# si:ch73-15n24.1, Si:ch73-15n24.1 in Danio rerio

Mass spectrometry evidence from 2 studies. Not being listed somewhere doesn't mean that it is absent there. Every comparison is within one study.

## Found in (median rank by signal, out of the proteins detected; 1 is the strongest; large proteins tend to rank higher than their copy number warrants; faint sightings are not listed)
• atrium [no. 2500 of 5300 (1 study)]
• ventricle [no. 2900 of 5000 (1 study)]
• liver [no. 3300 of 5200 (1 study)]